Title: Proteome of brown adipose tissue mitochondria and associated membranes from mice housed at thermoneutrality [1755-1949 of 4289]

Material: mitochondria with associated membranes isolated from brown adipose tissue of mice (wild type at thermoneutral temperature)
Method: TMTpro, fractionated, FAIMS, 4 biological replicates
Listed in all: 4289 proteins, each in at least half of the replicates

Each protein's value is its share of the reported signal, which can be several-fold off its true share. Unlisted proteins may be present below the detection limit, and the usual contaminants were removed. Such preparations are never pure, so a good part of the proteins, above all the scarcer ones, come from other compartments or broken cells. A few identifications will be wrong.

Rank	Gene	Name	Abundance (ppm)
1755	Cyp2d22	Cytochrome P450	96
1756	Atp5me	ATP synthase F(0) complex subunit e, mitochondrial	96
1757	Atp13a1	Endoplasmic reticulum transmembrane helix translocase	96
1758	Inpp5a	Inositol polyphosphate-5-phosphatase A	95
1759	Vps13d	Vacuolar protein sorting 13D	95
1760	Galnt2	Polypeptide N-acetylgalactosaminyltransferase 2	95
1761	Ppp5c	Serine/threonine-protein phosphatase 5	95
1762	Hpx	Hemopexin	95
1763	Hnrnpf	Heterogeneous nuclear ribonucleoprotein F	94
1764	Snrnp70	U1 small nuclear ribonucleoprotein 70 kDa	94
1765	Dctn2	Dynactin subunit 2	94
1766	Ado	2-aminoethanethiol dioxygenase	94
1767	Snx30	Sorting nexin-30	94
1768	Sec63	Translocation protein SEC63 homolog	94
1769	Noc3l	Nucleolar complex protein 3 homolog	94
1770	Golga5	Golgin subfamily A member 5	94
1771	Cfh	Complement factor H	93
1772	Gm20498	Isoform of Q9D6K5, Cytochrome c oxidase assembly protein COX16 homolog, mitochondrial	93
1773	Cma1	Chymase	93
1774	Mcm3	DNA replication licensing factor MCM3	93
1775	Smarcc2	SWI/SNF complex subunit SMARCC2	93
1776	Ptms	Parathymosin	93
1777	Tpm4	Tropomyosin alpha-4 chain	93
1778	Tubb6	Tubulin beta-6 chain	93
1779	Lgals3bp	Galectin-3-binding protein	93
1780	Rhog	Rho-related GTP-binding protein RhoG	93
1781	Srsf4	Serine/arginine-rich splicing factor 4	93
1782	Uck1	Uridine-cytidine kinase 1	93
1783	Rigi	Antiviral innate immune response receptor RIG-I	93
1784	Uqcc4	Ubiquinol-cytochrome c reductase complex assembly factor 4	93
1785	Kank2	KN motif and ankyrin repeat domain-containing protein 2	93
1786	Qrich2	Glutamine-rich protein 2	93
1787	Eno2	Gamma-enolase	92
1788	Cdipt	Isoform of Q8VDP6, CDP-diacylglycerol--inositol 3-phosphatidyltransferase	92
1789	Cds2	Phosphatidate cytidylyltransferase 2	92
1790	Elob	Elongin-B	92
1791	Glrx5	Glutaredoxin-related protein 5, mitochondrial	92
1792	Ighg2c	Immunoglobulin heavy constant gamma 2C	92
1793	Mrps11	Small ribosomal subunit protein uS11m	92
1794	Acot7	Cytosolic acyl coenzyme A thioester hydrolase	92
1795	Tafazzin	Tafazzin	92
1796	Nherf2	Na(+)/H(+) exchange regulatory cofactor NHE-RF2	92
1797	Sntb2	Beta-2-syntrophin	92
1798	Cyb5a	Cytochrome b5	92
1799	Ssb	Lupus La protein homolog	91
1800	Gmps	GMP synthase [glutamine-hydrolyzing]	91
1801	Alyref	THO complex subunit 4	91
1802	Osbpl8	Oxysterol-binding protein-related protein 8	91
1803	Mterf4	Transcription termination factor 4, mitochondrial	91
1804	Timm17b	Mitochondrial import inner membrane translocase subunit Tim17-B	91
1805	Atp6v1h	V-type proton ATPase subunit H	91
1806	Larp1	La-related protein 1	91
1807	Snrpa	U1 small nuclear ribonucleoprotein A	91
1808	Fubp3	Far upstream element (FUSE)-binding protein 3	90
1809	Vps29	Vacuolar protein sorting-associated protein 29	90
1810	Thsd7a	Thrombospondin type-1 domain-containing protein 7A	90
1811	Aldh3b2	Aldehyde dehydrogenase family 3 member B2	90
1812	Vbp1	Prefoldin subunit 3	90
1813	Eral1	GTPase Era, mitochondrial	90
1814	Crip1	Cysteine-rich protein 1	90
1815	Mpv17	Mitochondrial inner membrane protein Mpv17	90
1816	Prrc2c	Protein PRRC2C	90
1817	Mrpl57	Large ribosomal subunit protein mL63	90
1818	Mob1a	MOB kinase activator 1A	90
1819	Abhd6	Monoacylglycerol lipase ABHD6	90
1820	Tmco1	Calcium load-activated calcium channel	90
1821	Ik	Protein Red	90
1822	Surf4	Surfeit locus protein 4	90
1823	Mapre3	Microtubule-associated protein RP/EB family member 3	90
1824	Sgcb	Beta-sarcoglycan	90
1825	Sumo1	Small ubiquitin-related modifier 1	89
1826	Prpf3	U4/U6 small nuclear ribonucleoprotein Prp3	89
1827	Ube2m	NEDD8-conjugating enzyme Ubc12	89
1828	Mrrf	Ribosome-recycling factor, mitochondrial	89
1829	Pdia5	Protein disulfide-isomerase A5	89
1830	Cherp	Calcium homeostasis endoplasmic reticulum protein	89
1831	Puf60	Poly(U)-binding-splicing factor PUF60	89
1832	Prkar2a	Isoform of P12367, Protein kinase, cAMP dependent regulatory, type II alpha	89
1833	Mapre1	Microtubule-associated protein RP/EB family member 1	88
1834	Emc8	ER membrane protein complex subunit 8	88
1835	Faf2	FAS-associated factor 2	88
1836	Ptpn4	Tyrosine-protein phosphatase non-receptor type 4	88
1837	Lnpep	Leucyl-cystinyl aminopeptidase	88
1838	Serpine2	Glia-derived nexin	88
1839	Zfr	Zinc finger RNA-binding protein	88
1840	Fus	RNA-binding protein FUS	88
1841	Vamp2	Vesicle-associated membrane protein 2	88
1842	Ipo9	Importin-9	88
1843	Ybx3	Y-box-binding protein 3	88
1844	Fhl1	Four and a half LIM domains protein 1	88
1845	Fth1	Ferritin heavy chain	87
1846	Prkdc	DNA-dependent protein kinase catalytic subunit	87
1847	Tstd3	Thiosulfate sulfurtransferase/rhodanese-like domain-containing protein 3	87
1848	Cdh2	Cadherin-2	87
1849	Mia3	Isoform of Q8BI84, Transport and Golgi organization protein 1 homolog	87
1850	Cdk11b	Cyclin-dependent kinase 11B	87
1851	Slc4a4	Electrogenic sodium bicarbonate cotransporter 1	87
1852	Isca1	Iron-sulfur cluster assembly 1 homolog, mitochondrial	87
1853	Slc25a13	Electrogenic aspartate/glutamate antiporter SLC25A13, mitochondrial	87
1854	Eml4	Echinoderm microtubule-associated protein-like 4	87
1855	Mrps2	Small ribosomal subunit protein uS2m	87
1856	Tsn	Translin	87
1857	Igf2bp3	Insulin-like growth factor 2 mRNA-binding protein 3	87
1858	Fam185a	Protein FAM185A	87
1859	Psmb3	Proteasome subunit beta type-3	86
1860	Pnpla2	Patatin-like phospholipase domain-containing protein 2	86
1861	Tfrc	Transferrin receptor protein 1	86
1862	Gart	Trifunctional purine biosynthetic protein adenosine-3	86
1863	Ddx18	ATP-dependent RNA helicase DDX18	86
1864	Clptm1	Putative lipid scramblase CLPTM1	86
1865	Renbp	N-acylglucosamine 2-epimerase	86
1866	Sae1	SUMO-activating enzyme subunit 1	86
1867	Afdn	Afadin	86
1868	Mrpl32	Large ribosomal subunit protein bL32m	86
1869	Mcm5	DNA replication licensing factor MCM5	86
1870	Or1m1	Olfactory receptor 1M1	86
1871	Tardbp	TAR DNA-binding protein 43	86
1872	Myo1d	Unconventional myosin-Id	86
1873	Aif1l	Allograft inflammatory factor 1-like	86
1874	Aldh1l1	Cytosolic 10-formyltetrahydrofolate dehydrogenase	86
1875	Ube2z	Ubiquitin-conjugating enzyme E2 Z	86
1876	Atp11a	Phospholipid-transporting ATPase IH	86
1877	Psmd14	26S proteasome non-ATPase regulatory subunit 14	86
1878	Myo1e	Unconventional myosin-Ie	86
1879	Sh3glb1	Endophilin-B1	85
1880	Nucks1	Nuclear ubiquitous casein and cyclin-dependent kinase substrate 1	85
1881	Tor1aip1	Torsin-1A-interacting protein 1	85
1882	Exoc4	Exocyst complex component 4	85
1883	0610012G03Rik	RIKEN cDNA 0610012G03 gene	85
1884	Ap2a2	AP-2 complex subunit alpha-2	85
1885	Prep	Prolyl endopeptidase	85
1886	Ndufaf3	NADH dehydrogenase [ubiquinone] 1 alpha subcomplex assembly factor 3	85
1887	Slc2a4	Solute carrier family 2, facilitated glucose transporter member 4	85
1888	Ssrp1	FACT complex subunit SSRP1	85
1889	Dmd	Dystrophin	85
1890	Smarca4	SWI/SNF-related matrix-associated actin-dependent regulator of chromatin subfamily A member 4	85
1891	Tmem223	Transmembrane protein 223	84
1892	U2af1	Splicing factor U2AF 35 kDa subunit	84
1893	Atp6v0d1	V-type proton ATPase subunit d 1	84
1894	Tomm6	Mitochondrial import receptor subunit TOM6 homolog	84
1895	Aspn	Asporin	84
1896	Snx1	Sorting nexin-1	84
1897	Capza2	F-actin-capping protein subunit alpha-2	84
1898	Sri	Sorcin	84
1899	Mrps33	Small ribosomal subunit protein mS33	84
1900	Ttc38	Tetratricopeptide repeat protein 38	84
1901	Luc7l2	Putative RNA-binding protein Luc7-like 2	84
1902	Cap2	Adenylyl cyclase-associated protein 2	84
1903	Cenpv	Centromere protein V	84
1904	Emd	Emerin	84
1905	Rtn3	Reticulon-3	84
1906	Btd	Biotinidase	84
1907	Cdh5	Cadherin-5	84
1908	Bin1	Isoform of O08539, Bin1 protein	84
1909	Map1lc3b	Microtubule-associated protein 1 light chain 3 beta	83
1910	Tmed9	Transmembrane emp24 domain-containing protein 9	83
1911	Lamtor2	Ragulator complex protein LAMTOR2	83
1912	Pet100	Protein PET100 homolog, mitochondrial	83
1913	Dnajc5	DnaJ homolog subfamily C member 5	83
1914	Abcc4	ATP-binding cassette sub-family C member 4	83
1915	Xrn2	5'-3' exoribonuclease 2	83
1916	Srsf7	Serine/arginine-rich splicing factor 7	83
1917	Ppp3ca	Protein phosphatase 3 catalytic subunit alpha	82
1918	Clasp1	CLIP-associating protein 1	82
1919	Fam210b	Protein FAM210B, mitochondrial	82
1920	Bnip1	Vesicle transport protein SEC20	82
1921	Mpv17l2	Mpv17-like protein 2	82
1922	Ddx28	Probable ATP-dependent RNA helicase DDX28	82
1923	Dnajc8	DnaJ homolog subfamily C member 8	82
1924	Eif4h	Eukaryotic translation initiation factor 4H	82
1925	Mvp	Major vault protein	82
1926	TCAIM	T-cell activation inhibitor, mitochondrial	82
1927	Supt6h	Transcription elongation factor SPT6	82
1928	Actr1b	Beta-centractin	81
1929	Stx7	Syntaxin-7	81
1930	Tubb4b	Tubulin beta-4B chain	81
1931	Ptgr2	Prostaglandin reductase 2	81
1932	Decr2	Peroxisomal 2,4-dienoyl-CoA reductase [(3E)-enoyl-CoA-producing]	81
1933	Baz1b	Tyrosine-protein kinase BAZ1B	81
1934	Metap1d	Methionine aminopeptidase 1D, mitochondrial	81
1935	Tmtc3	Protein O-mannosyl-transferase TMTC3	81
1936	Txndc5	Thioredoxin domain-containing protein 5	81
1937	Q91WE4	UPF0729 protein C18orf32 homolog	81
1938	Fuca1	Tissue alpha-L-fucosidase	81
1939	Pxn	Paxillin	80
1940	Itih5	Inter-alpha-trypsin inhibitor heavy chain H5	80
1941	Cox14	Cytochrome c oxidase assembly protein COX14	80
1942	Gtpbp4	GTP-binding protein 4	80
1943	Aldh1a3	Retinaldehyde dehydrogenase 3	80
1944	Hacd3	Very-long-chain (3R)-3-hydroxyacyl-CoA dehydratase 3	80
1945	Timm22	Mitochondrial import inner membrane translocase subunit Tim22	80
1946	Ddx42	ATP-dependent RNA helicase DDX42	80
1947	Cc2d1b	Coiled-coil and C2 domain-containing protein 1B	80
1948	Fmo2	Dimethylaniline monooxygenase [N-oxide-forming] 2	80
1949	Bag3	BAG family molecular chaperone regulator 3	80